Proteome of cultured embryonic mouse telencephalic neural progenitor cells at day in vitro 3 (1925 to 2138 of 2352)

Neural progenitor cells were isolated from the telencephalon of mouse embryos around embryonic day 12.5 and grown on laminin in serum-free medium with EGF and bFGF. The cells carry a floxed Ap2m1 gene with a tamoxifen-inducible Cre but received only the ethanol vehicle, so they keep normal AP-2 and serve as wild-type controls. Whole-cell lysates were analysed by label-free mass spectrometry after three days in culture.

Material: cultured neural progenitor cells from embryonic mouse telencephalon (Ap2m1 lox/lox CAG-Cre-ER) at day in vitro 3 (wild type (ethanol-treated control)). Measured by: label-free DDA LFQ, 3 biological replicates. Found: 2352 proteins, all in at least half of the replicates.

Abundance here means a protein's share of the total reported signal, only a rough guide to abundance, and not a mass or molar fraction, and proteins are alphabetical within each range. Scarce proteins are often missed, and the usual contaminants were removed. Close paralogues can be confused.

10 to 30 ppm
• Adi1 Acireductone dioxygenase
• Agps Alkyldihydroxyacetonephosphate synthase, peroxisomal
• Agrn Agrin
• Akap9 A-kinase anchor protein 9
• Aldh18a1 Delta-1-pyrroline-5-carboxylate synthase
• Ap3b1 AP-3 complex subunit beta-1
• Ap3s1 AP-3 complex subunit sigma-1
• Aqr RNA helicase aquarius
• Arap1 Arf-GAP with Rho-GAP domain, ANK repeat and PH domain-containing protein 1
• Armc1 Armadillo repeat-containing protein 1
• Armh3 Armadillo-like helical domain-containing protein 3
• Atp1a3/Atp1a2 Sodium/potassium-transporting ATPase subunit alpha-3
• Atxn7l3b Ataxin-7-like protein 3B
• Babam2 BRISC and BRCA1-A complex member 2
• Blvra Biliverdin reductase A
• Ca3 Carbonic anhydrase 3
• Calb2 Calretinin
• Camk2a Calcium/calmodulin-dependent protein kinase type II subunit alpha
• Cavin1 Caveolae-associated protein 1
• Ccdc43 Coiled-coil domain-containing protein 43
• Cetn2 Centrin-2
• Cfap36 Cilia- and flagella-associated protein 36
• Chd5 Chromodomain-helicase-DNA-binding protein 5
• Chm Rab proteins geranylgeranyltransferase component A 1
• Chmp2a Charged multivesicular body protein 2a
• Cip2a Protein CIP2A
• Clns1a Methylosome subunit pICln
• Cnot10 CCR4-NOT transcription complex subunit 10
• Cnrip1 CB1 cannabinoid receptor-interacting protein 1
• Col12a1 Collagen alpha-1(XII) chain
• Colgalt1 Procollagen galactosyltransferase 1
• Commd3 COMM domain-containing protein 3
• Commd6 COMM domain-containing protein 6
• Commd9 COMM domain-containing protein 9
• Coro7 Coronin-7
• Csad Cysteine sulfinic acid decarboxylase
• Csnk1e Casein kinase I isoform epsilon
• Ctc1 CST complex subunit CTC1
• Ctdp1 RNA polymerase II subunit A C-terminal domain phosphatase
• Ctps2 CTP synthase 2
• Cul4a Cullin-4A
• Dclk2 Serine/threonine-protein kinase DCLK2
• Dcp1a mRNA-decapping enzyme 1A
• Diablo Diablo IAP-binding mitochondrial protein
• Diaph1 Protein diaphanous homolog 1
• Dnajb11 DnaJ homolog subfamily B member 11
• Dnajc2 DnaJ homolog subfamily C member 2
• Dtd2 D-aminoacyl-tRNA deacylase 2
• Dus3l tRNA-dihydrouridine(47) synthase [NAD(P)(+)]-like
• Dusp3 Dual specificity protein phosphatase 3
• Eefsec Selenocysteine-specific elongation factor
• Efl1 Elongation factor-like GTPase 1
• Elac2 Zinc phosphodiesterase ELAC protein 2
• Enoph1 Enolase-phosphatase E1
• Epn1 Epsin-1
• Exoc8 Exocyst complex component 8
• Exosc1 Exosome complex component CSL4
• Exosc2 Exosome complex component RRP4
• Exosc3 Exosome complex component RRP40
• Exosc7 Exosome complex exonuclease RRP42
• Exosc8 Exosome complex component RRP43
• Faf1 FAS-associated factor 1
• Faim Fas apoptotic inhibitory molecule 1
• Fbn2 Fibrillin-2
• Fhip2a FHF complex subunit HOOK interacting protein 2A
• Fhl2 Four and a half LIM domains protein 2
• Flii Protein flightless-1 homolog
• Fntb Protein farnesyltransferase subunit beta
• Gatd3 Glutamine amidotransferase-like class 1 domain-containing protein 3, mitochondrial
• Gclc Glutamate--cysteine ligase catalytic subunit
• Gid8 Glucose-induced degradation protein 8 homolog
• Glg1 Golgi apparatus protein 1
• Glyr1 Cytokine-like nuclear factor N-PAC
• Gne Bifunctional UDP-N-acetylglucosamine 2-epimerase/N-acetylmannosamine kinase
• Gpc4 Glypican-4
• Gtf3c1 General transcription factor 3C polypeptide 1
• Hdac6 Protein deacetylase HDAC6
• Hdgfl3 Hepatoma-derived growth factor-related protein 3
• Heatr3 HEAT repeat-containing protein 3
• Hmga2 High mobility group protein HMGI-C
• Hopx Homeodomain-only protein
• Hsd17b12 Very-long-chain 3-oxoacyl-CoA reductase
• Igfbp4 Insulin-like growth factor-binding protein 4
• Ints2 Integrator complex subunit 2
• Irf3 Interferon regulatory factor 3
• Itgb1 Integrin beta-1
• Kdm3b Lysine-specific demethylase 3B
• Kif11 Kinesin-like protein KIF11
• Klhdc4 Kelch domain-containing protein 4
• Lage3 EKC/KEOPS complex subunit Lage3
• Larp4 La-related protein 4
• Las1l Ribosomal biogenesis protein LAS1L
• Limch1 LIM and calponin homology domains-containing protein 1
• Man2c1 Alpha-mannosidase 2C1
• Mapk14 Mitogen-activated protein kinase 14
• Mapre3 Microtubule-associated protein RP/EB family member 3
• Mark3 MAP/microtubule affinity-regulating kinase 3
• Mdk Midkine
• Meis2/Meis1 Homeobox protein Meis2
• Metap2 Methionine aminopeptidase 2
• Mrto4 mRNA turnover protein 4 homolog
• Mtmr2 Phosphatidylinositol-3,5-bisphosphate 3-phosphatase MTMR2
• Naa30 N-alpha-acetyltransferase 30
• Napb Beta-soluble NSF attachment protein
• Nat10 RNA cytidine acetyltransferase
• Ncbp2 Nuclear cap-binding protein subunit 2
• Ncor2 Nuclear receptor corepressor 2
• Nek9 Serine/threonine-protein kinase Nek9
• Niban2 Protein Niban 2
• Nisch Nischarin
• Nit1 Deaminated glutathione amidase
• Nol9 Polynucleotide 5'-hydroxyl-kinase NOL9
• Nop16 Nucleolar protein 16
• Nosip Nitric oxide synthase-interacting protein
• Nubp2 Cytosolic Fe-S cluster assembly factor NUBP2
• Pak1 Serine/threonine-protein kinase PAK 1
• Pbx1 Pre-B-cell leukemia transcription factor 1
• Pc Pyruvate carboxylase, mitochondrial
• Pcolce Procollagen C-endopeptidase enhancer 1
• Pelo Protein pelota homolog
• Pgm2l1 Glucose 1,6-bisphosphate synthase
• Plat Tissue-type plasminogen activator
• Plod2 Procollagen-lysine,2-oxoglutarate 5-dioxygenase 2
• Plod3 Multifunctional procollagen lysine hydroxylase and glycosyltransferase LH3
• Plrg1 Pleiotropic regulator 1
• Pofut2 GDP-fucose protein O-fucosyltransferase 2
• Pola1 DNA polymerase alpha catalytic subunit
• Polr2e DNA-directed RNA polymerases I, II, and III subunit RPABC1
• Ppwd1 Peptidylprolyl isomerase domain and WD repeat-containing protein 1
• Pqbp1 Polyglutamine-binding protein 1
• Prcp Lysosomal Pro-X carboxypeptidase
• Prmt3 Protein arginine N-methyltransferase 3
• Prpf38a Pre-mRNA-splicing factor 38A
• Prpf38b Pre-mRNA-splicing factor 38B
• Psme4 Proteasome activator complex subunit 4
• Ptk7 Inactive tyrosine-protein kinase 7
• Pum3 Pumilio homolog 3
• Q6PIU9 Uncharacterized protein FLJ45252 homolog
• Qtrt2 Queuine tRNA-ribosyltransferase accessory subunit 2
• Rab10/Rab13 Ras-related protein Rab-10
• Rab5c Ras-related protein Rab-5C
• Rabggta Geranylgeranyl transferase type-2 subunit alpha
• Ranbp9 Ran-binding protein 9
• Rbm27 RNA-binding protein 27
• Rbm42 RNA-binding protein 42
• Rbpms RNA-binding protein with multiple splicing
• Rela Transcription factor p65
• Rnf14 E3 ubiquitin-protein ligase RNF14
• Rnf213 E3 ubiquitin-protein ligase RNF213
• Rpe Ribulose-phosphate 3-epimerase
• Rpl7l1 Large ribosomal subunit protein uL30-like 1
• Rpn1 Dolichyl-diphosphooligosaccharide--protein glycosyltransferase subunit 1
• Rpp30 Ribonuclease P protein subunit p30
• Rprd1a Regulation of nuclear pre-mRNA domain-containing protein 1A
• Rps6ka5 Ribosomal protein S6 kinase alpha-5
• Rraga/Rragb Ras-related GTP-binding protein A
• Rtf1 RNA polymerase-associated protein RTF1 homolog
• Rwdd1 RWD domain-containing protein 1
• Sap130 Histone deacetylase complex subunit SAP130
• Scaf8 SR-related and CTD-associated factor 8
• Scpep1 Retinoid-inducible serine carboxypeptidase
• Scyl1 N-terminal kinase-like protein
• Sirt2 NAD-dependent protein deacetylase sirtuin-2
• Slc1a3 Excitatory amino acid transporter 1
• Sltm SAFB-like transcription modulator
• Smad4 Mothers against decapentaplegic homolog 4
• Smap2 Stromal membrane-associated protein 2
• Smarcad1 SWI/SNF-related matrix-associated actin-dependent regulator of chromatin subfamily A containing DEAD/H box 1
• Smarcd2 SWI/SNF-related matrix-associated actin-dependent regulator of chromatin subfamily D member 2
• Snx9 Sorting nexin-9
• Sparcl1 SPARC-like protein 1
• Src Proto-oncogene tyrosine-protein kinase Src
• Srpk1 SRSF protein kinase 1
• Stag1 Cohesin subunit SA-1
• Stk38 Serine/threonine-protein kinase 38
• Suclg1 Succinate--CoA ligase [ADP/GDP-forming] subunit alpha, mitochondrial
• Syap1 Synapse-associated protein 1
• Syn2 Synapsin-2
• Taok1 Serine/threonine-protein kinase TAO1
• Tax1bp3 Tax1-binding protein 3
• Tbcc Tubulin-specific chaperone C
• Tfrc Transferrin receptor protein 1
• Tgfbi Transforming growth factor-beta-induced protein ig-h3
• Tigar Fructose-2,6-bisphosphatase TIGAR
• Tjp2 Tight junction protein 2
• Tnks1bp1 182 kDa tankyrase-1-binding protein
• Top3b DNA topoisomerase 3-beta-1
• Trappc5 Trafficking protein particle complex subunit 5
• Trim32 E3 ubiquitin-protein ligase TRIM32
• Trip12 E3 ubiquitin-protein ligase TRIP12
• Trip13 Pachytene checkpoint protein 2 homolog
• Trrap Transformation/transcription domain-associated protein
• Tsen34 tRNA-splicing endonuclease subunit Sen34
• Tsg101 Tumor susceptibility gene 101 protein
• Tsr1 Pre-rRNA-processing protein TSR1 homolog
• Tufm Elongation factor Tu, mitochondrial
• Uap1l1 UDP-N-acetylhexosamine pyrophosphorylase-like protein 1
• Ube3c Ubiquitin-protein ligase E3C
• Ubl4a Ubiquitin-like protein 4A
• Ubr7 Putative E3 ubiquitin-protein ligase UBR7
• Ubxn6 UBX domain-containing protein 6
• Unc119b Protein unc-119 homolog B
• Usp24 Ubiquitin carboxyl-terminal hydrolase 24
• Vps52 Vacuolar protein sorting-associated protein 52 homolog
• Washc5 WASH complex subunit 5
• Wdr11 WD repeat-containing protein 11
• Wdr4 tRNA (guanine-N(7)-)-methyltransferase non-catalytic subunit WDR4
• Wdr45b WD repeat domain phosphoinositide-interacting protein 3
• Wnk1 Serine/threonine-protein kinase WNK1
• Yy1/Yy2 Transcriptional repressor protein YY1
• Zbtb18 Zinc finger and BTB domain-containing protein 18
• Zmym4 Zinc finger MYM-type protein 4
• Zranb2 Zinc finger Ran-binding domain-containing protein 2
• Zyg11b Protein zyg-11 homolog B